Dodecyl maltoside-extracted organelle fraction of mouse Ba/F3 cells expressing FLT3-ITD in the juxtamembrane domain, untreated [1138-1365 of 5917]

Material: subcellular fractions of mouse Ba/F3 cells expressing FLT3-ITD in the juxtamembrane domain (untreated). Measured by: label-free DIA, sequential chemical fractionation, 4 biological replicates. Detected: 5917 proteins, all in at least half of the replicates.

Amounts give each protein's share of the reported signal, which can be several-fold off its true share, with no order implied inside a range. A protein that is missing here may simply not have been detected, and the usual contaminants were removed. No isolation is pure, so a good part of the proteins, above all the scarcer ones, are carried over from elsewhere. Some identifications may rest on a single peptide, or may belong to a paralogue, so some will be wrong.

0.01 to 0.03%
0610012G03Rik; 3-ketoacyl-CoA thiolase A, peroxisomal (Acaa1a) [Q921H8]; Acyl-coenzyme A thioesterase 2, mitochondrial (Acot2) [Q9QYR9]; Long-chain-fatty-acid--CoA ligase 1 (Acsl1) [P41216]; 1-acyl-sn-glycerol-3-phosphate acyltransferase alpha (Agpat1) [O35083]; Alpha-ketoglutarate-dependent dioxygenase alkB homolog 7, mitochondrial (Alkbh7) [Q9D6Z0]; Ankyrin repeat domain-containing protein 46 (Ankrd46) [Q8BTZ5]; Acidic leucine-rich nuclear phosphoprotein 32 family member A (Anp32a) [O35381]; Annexin A1 (Anxa1) [P10107]; ADP-ribosylation factor-like protein 2 (Arl2) [Q9D0J4]; Actin-related protein 2/3 complex subunit 5 (Arpc5) [Q9CPW4]; Arylsulfatase B (Arsb) [P50429]; Asna1; Bifunctional purine biosynthesis protein ATIC (Atic) [Q9CWJ9]; Copper transport protein ATOX1 (Atox1) [O08997]; Sodium/potassium-transporting ATPase subunit alpha-3 (Atp1a3) [Q6PIC6]; Plasma membrane calcium-transporting ATPase 1 (Atp2b1) [G5E829]; Apoptosis regulator BAX (Bax) [Q07813]; Bone marrow stromal antigen 2 (Bst2) [Q8R2Q8]; Soluble calcium-activated nucleotidase 1 (Cant1) [Q8VCF1]; Catalase (Cat) [P24270]; T-complex protein 1 subunit gamma (Cct3) [P80318]; T-complex protein 1 subunit delta (Cct4) [P80315]; Macrosialin (Cd68) [P31996]; Hsp90 co-chaperone Cdc37 (Cdc37) [Q61081]; CUGBP Elav-like family member 1 (Celf1) [P28659]; Ceramide synthase 6 (Cers6) [Q8C172]; Small ribosomal subunit protein mS37 (Chchd1) [Q9CQA6]; CAP-Gly domain-containing linker protein 2 (Clip2) [Q9Z0H8]; COX assembly mitochondrial protein 2 homolog (Cmc2) [Q8K199].
Bifunctional coenzyme A synthase (Coasy) [Q9DBL7]; Coatomer subunit beta' (Copb2) [O55029]; Atypical kinase COQ8B, mitochondrial (Coq8b) [Q566J8]; Cytochrome c oxidase assembly protein COX14 (Cox14) [Q8BH51]; Complement component receptor 1-like protein (Cr1l) [Q64735]; Cathepsin D (Ctsd) [P18242]; Derlin-2 (Derl2) [Q8BNI4]; Dehydrogenase/reductase SDR family member 1 (Dhrs1) [Q99L04]; Dehydrogenase/reductase SDR family member 7B (Dhrs7b) [Q99J47]; ATP-dependent RNA helicase DHX15 (Dhx15) [O35286]; Diablo IAP-binding mitochondrial protein (Diablo) [Q9JIQ3]; Disks large homolog 1 (Dlg1) [Q811D0]; DnaJ homolog subfamily A member 2 (Dnaja2) [Q9QYJ0]; DnaJ homolog subfamily B member 11 (Dnajb11) [Q99KV1]; DnaJ homolog subfamily C member 15 (Dnajc15) [Q78YY6]; Dynein light chain 2, cytoplasmic (Dynll2) [Q9D0M5]; Enoyl-CoA hydratase, mitochondrial (Echs1) [Q8BH95]; Evolutionarily conserved signaling intermediate in Toll pathway, mitochondrial (Ecsit) [Q9QZH6]; Eukaryotic translation initiation factor 3 subunit A (Eif3a) [P23116]; Eukaryotic translation initiation factor 3 subunit C (Eif3c) [Q8R1B4]; Eukaryotic translation initiation factor 3 subunit F (Eif3f) [Q9DCH4]; Eukaryotic translation initiation factor 4B (Eif4b) [Q8BGD9]; Very long chain fatty acid elongase 5 (Elovl5) [Q8BHI7]; ER membrane protein complex subunit 8 (Emc8) [O70378]; Band 4.1-like protein 2 (Epb41l2) [O70318]; GTPase Era, mitochondrial (Eral1) [Q9CZU4]; Endoplasmic reticulum lectin 1 (Erlec1) [Q8VEH8]; Erlin-1 (Erlin1) [Q91X78]; Fatty-acid amide hydrolase 1 (Faah) [O08914]; Fatty acid-binding protein 5 (Fabp5) [Q05816].
rRNA 2'-O-methyltransferase fibrillarin (Fbl) [P35550]; Fermitin family homolog 3 (Fermt3) [Q8K1B8]; Gba; Stalled ribosome sensor GCN1 (Gcn1) [E9PVA8]; Gamma-glutamyl hydrolase (Ggh) [Q9Z0L8]; Glutathione hydrolase 7 (Ggt7) [Q99JP7]; Golgin subfamily A member 2 (Golga2) [Q921M4]; Protein GPR107 (Gpr107) [Q8BUV8]; H1f0; H2afy; Histidine--tRNA ligase, mitochondrial (Hars2) [Q99KK9]; 5'-deoxynucleotidase HDDC2 (Hddc2) [Q3SXD3]; Adenosine 5'-monophosphoramidase HINT1 (Hint1) [P70349]; Heterogeneous nuclear ribonucleoprotein H2 (Hnrnph2) [P70333]; Heterochromatin protein 1-binding protein 3 (Hp1bp3) [Q3TEA8]; Heparan sulfate 2-O-sulfotransferase 1 (Hs2st1) [Q8R3H7]; Interleukin-2 receptor subunit alpha (Il2ra) [P01590]; Integrin alpha-5 (Itga5) [P11688]; Integrin beta-6 (Itgb6) [Q9Z0T9]; Dolichyl-diphosphooligosaccharide--protein glycosyltransferase subunit KCP2 (Krtcap2) [Q5RL79]; Kinectin (Ktn1) [Q61595]; Protein lin-7 homolog C (Lin7c) [O88952]; Lysosomal acid lipase/cholesteryl ester hydrolase (Lipa) [Q9Z0M5]; U6 snRNA-associated Sm-like protein LSm3 (Lsm3) [P62311]; U6 snRNA-associated Sm-like protein LSm7 (Lsm7) [Q9CQQ8]; Acyl-protein thioesterase 1 (Lypla1) [P97823]; Alpha-mannosidase 2x (Man2a2) [Q8BRK9]; Mar-05; DNA replication licensing factor MCM3 (Mcm3) [P25206]; DNA replication licensing factor MCM6 (Mcm6) [P97311].
Mettl7a1; Mitofusin-1 (Mfn1) [Q811U4]; MICOS complex subunit Mic10 (Micos10) [Q7TNS2]; MOB-like protein phocein (Mob4) [Q6PEB6]; Large ribosomal subunit protein uL10m (Mrpl10) [Q3TBW2]; Large ribosomal subunit protein mL42 (Mrpl42) [Q9CPV3]; Small ribosomal subunit protein uS11m (Mrps11) [Q9DCA2]; mRNA turnover protein 4 homolog (Mrto4) [Q9D0I8]; Moesin (Msn) [P26041]; Mtnd3; 5-taurinomethyluridine-[tRNA] synthase subunit MTO1, mitochondrial (Mto1) [Q923Z3]; Poly(A) RNA polymerase, mitochondrial (Mtpap) [Q9D0D3]; NADH dehydrogenase [ubiquinone] 1 alpha subcomplex subunit 1 (Ndufa1) [O35683]; NADH dehydrogenase [ubiquinone] 1 alpha subcomplex subunit 11 (Ndufa11) [Q9D8B4]; Complex I intermediate-associated protein 30, mitochondrial (Ndufaf1) [Q9CWX2]; NADH dehydrogenase [ubiquinone] 1 alpha subcomplex assembly factor 3 (Ndufaf3) [Q9JKL4]; NADH dehydrogenase [ubiquinone] 1 beta subcomplex subunit 1 (Ndufb1) [P0DN34]; Omega-amidase NIT2 (Nit2) [Q9JHW2]; Neurolysin, mitochondrial (Nln) [Q91YP2]; Nitric oxide-associated protein 1 (Noa1) [Q9JJG9]; NPC intracellular cholesterol transporter 2 (Npc2) [Q9Z0J0]; Iron-sulfur cluster transfer protein NUBPL (Nubpl) [Q9CWD8]; Polyadenylate-binding protein 2 (Pabpn1) [Q8CCS6]; Bifunctional phosphoribosylaminoimidazole carboxylase/phosphoribosylaminoimidazole succinocarboxamide synthetase (Paics) [Q9DCL9]; Mitochondrial import inner membrane translocase subunit TIM16 (Pam16) [Q9CQV1]; Presenilin-associated rhomboid-like protein, mitochondrial (Parl) [Q5XJY4]; 2',5'-phosphodiesterase 12 (Pde12) [Q3TIU4]; Phosphatidylinositol 4-kinase type 2-alpha (Pi4k2a) [Q2TBE6]; Pqlc3; cAMP-dependent protein kinase type I-alpha regulatory subunit (Prkar1a) [Q9DBC7].
Proteasome subunit alpha type-1 (Psma1) [Q9R1P4]; Proteasome subunit alpha type-3 (Psma3) [O70435]; Proteasome subunit beta type-1 (Psmb1) [O09061]; 26S proteasome non-ATPase regulatory subunit 1 (Psmd1) [Q3TXS7]; 26S proteasome non-ATPase regulatory subunit 14 (Psmd14) [O35593]; Phosphatidylglycerophosphatase and protein-tyrosine phosphatase 1 (Ptpmt1) [Q66GT5]; Pituitary tumor-transforming gene 1 protein-interacting protein (Pttg1ip) [Q8R143]; Sulfhydryl oxidase 2 (Qsox2) [Q3TMX7]; Ras-related protein Rab-31 (Rab31) [Q921E2]; GTP-binding nuclear protein Ran (Ran) [P62827]; Ran-specific GTPase-activating protein (Ranbp1) [P34022]; Reticulophagy regulator 3 (Retreg3) [Q9CQV4]; E3 ubiquitin-protein ligase RNF185 (Rnf185) [Q91YT2]; Protein S100-A9 (S100a9) [P31725]; Secretory carrier-associated membrane protein 2 (Scamp2) [Q9ERN0]; Sec1 family domain-containing protein 2 (Scfd2) [Q8BTY8]; Succinate dehydrogenase assembly factor 2, mitochondrial (Sdhaf2) [Q8C6I2]; Epimerase family protein SDR39U1 (Sdr39u1) [Q5M8N4]; Thioredoxin reductase-like selenoprotein T (Selenot) [P62342]; O-phosphoseryl-tRNA(Sec) selenium transferase (Sepsecs) [Q6P6M7]; Protein SET (Set) [Q9EQU5]; Splicing factor 1 (Sf1) [Q64213]; Sigma non-opioid intracellular receptor 1 (Sigmar1) [O55242]; S-phase kinase-associated protein 2 (Skp2) [Q9Z0Z3]; Kidney mitochondrial carrier protein 1 (Slc25a30) [Q9CR58]; U2 small nuclear ribonucleoprotein A' (Snrpa1) [P57784]; Small nuclear ribonucleoprotein F (Snrpf) [P62307]; Squalene monooxygenase (Sqle) [P52019]; Signal recognition particle 14 kDa protein (Srp14) [P16254]; Serine/arginine repetitive matrix protein 2 (Srrm2) [Q8BTI8].
Serine/arginine-rich splicing factor 6 (Srsf6) [Q3TWW8]; CMP-N-acetylneuraminate-beta-galactosamide-alpha-2,3-sialyltransferase 4 (St3gal4) [Q91Y74]; Striatin (Strn) [O55106]; E3 ubiquitin-protein ligase CHIP (Stub1) [Q9WUD1]; Syntaxin-4 (Stx4) [P70452]; ATP-dependent RNA helicase SUPV3L1, mitochondrial (Supv3l1) [Q80YD1]; Surfeit locus protein 1 (Surf1) [P09925]; Nesprin-2 (Syne2) [Q6ZWQ0]; Tax1-binding protein 1 homolog (Tax1bp1) [Q3UKC1]; Tcirg1; T-complex protein 1 subunit alpha (Tcp1) [P11983]; Dimethyladenosine transferase 1, mitochondrial (Tfb1m) [Q8JZM0]; Transforming growth factor beta-1 proprotein (Tgfb1) [P04202]; Mitochondrial import inner membrane translocase subunit Tim21 (Timm21) [Q8CCM6]; Complex I assembly factor TIMMDC1, mitochondrial (Timmdc1) [Q8BUY5]; Transketolase (Tkt) [P40142]; Sigma intracellular receptor 2 (Tmem97) [Q8VD00]; DNA topoisomerase 2-alpha (Top2a) [Q01320]; Tor1aip2; Thiosulfate sulfurtransferase/rhodanese-like domain-containing protein 3 (Tstd3) [Q9D0B5]; Titin (Ttn) [A2ASS6]; Splicing factor U2AF 35 kDa subunit (U2af1) [Q9D883]; Ubiquitin-like modifier-activating enzyme 1 (Uba1) [Q02053]; Ubiquitin-conjugating enzyme E2 N (Ube2n) [P61089]; Ubiquinol-cytochrome c reductase complex assembly factor 2 (Uqcc2) [Q9CQY6]; Vesicle-associated membrane protein 7 (Vamp7) [P70280]; Vacuolar protein sorting-associated protein 26A (Vps26a) [P40336]; Vacuolar protein sorting-associated protein 29 (Vps29) [Q9QZ88]; WW domain-containing oxidoreductase (Wwox) [Q91WL8]; Palmitoyltransferase ZDHHC13 (Zdhhc13) [Q9CWU2].

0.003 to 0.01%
Annexin A4 (Anxa4) [P97429]; Annexin A6 (Anxa6) [P14824]; Armadillo repeat-containing protein 1 (Armc1) [Q9D7A8]; V-type proton ATPase 116 kDa subunit a 2 (Atp6v0a2) [P15920]; T-complex protein 1 subunit epsilon (Cct5) [P80316]; Cyclin-dependent kinase 1 (Cdk1) [P11440]; Carbohydrate sulfotransferase 12 (Chst12) [Q99LL3]; Destrin (Dstn) [Q9R0P5]; Elongation factor 1-beta (Eef1b) [O70251]; Eukaryotic translation initiation factor 3 subunit G (Eif3g) [Q9Z1D1]; Bis(5'-adenosyl)-triphosphatase enpp4 (Enpp4) [Q8BTJ4]; Ras GTPase-activating protein-binding protein 1 (G3bp1) [P97855]; Golgi phosphoprotein 3-like (Golph3l) [Q8R088]; Growth factor receptor-bound protein 2 (Grb2) [Q60631]; Guanylate kinase (Guk1) [Q64520]; Hexokinase-3 (Hk3) [Q3TRM8]; Hypoxanthine-guanine phosphoribosyltransferase (Hprt1) [P00493]; Integrin alpha-L (Itgal) [P24063]; Integrin beta-7 (Itgb7) [P26011]; Protein JTB (Jtb) [O88824]; Epididymis-specific alpha-mannosidase (Man2b2) [O54782]; Induced myeloid leukemia cell differentiation protein Mcl-1 homolog (Mcl1) [P97287]; Methylsterol monooxygenase 1 (Msmo1) [Q9CRA4]; Mitochondrial fission regulator 1-like (Mtfr1l) [Q9CWE0].
Neutral cholesterol ester hydrolase 1 (Nceh1) [Q8BLF1]; E3 ubiquitin-protein ligase NEDD4 (Nedd4) [P46935]; Puromycin-sensitive aminopeptidase (Npepps) [Q11011]; Protein odr-4 homolog (Odr4) [Q4PJX1]; Osteoclast-stimulating factor 1 (Ostf1) [Q62422]; Pyruvate dehydrogenase phosphatase regulatory subunit, mitochondrial (Pdpr) [Q7TSQ8]; CDP-diacylglycerol--glycerol-3-phosphate 3-phosphatidyltransferase, mitochondrial (Pgs1) [Q8BHF7]; Proteasome activator complex subunit 1 (Psme1) [P97371]; Mitochondrial Rho GTPase 1 (Rhot1) [Q8BG51]; RuvB-like 1 (Ruvbl1) [P60122]; RuvB-like 2 (Ruvbl2) [Q9WTM5]; Protein SCO1 homolog, mitochondrial (Sco1) [Q5SUC9]; Serine incorporator 3 (Serinc3) [Q9QZI9]; Mitochondrial glutamate carrier 1 (Slc25a22) [Q9D6M3]; Zinc transporter 7 (Slc30a7) [Q9JKN1]; Small integral membrane protein 20 (Smim20) [D3Z7Q2]; U2 small nuclear ribonucleoprotein B'' (Snrpb2) [Q9CQI7]; U1 small nuclear ribonucleoprotein C (Snrpc) [Q62241]; Sorting nexin-2 (Snx2) [Q9CWK8]; Signal recognition particle 9 kDa protein (Srp9) [P49962]; Serine/arginine-rich splicing factor 5 (Srsf5) [O35326]; Translationally-controlled tumor protein (Tpt1) [P63028]; Ubiquitin-conjugating enzyme E2 L3 (Ube2l3) [P68037]; Protein YIF1B (Yif1b) [Q9CX30].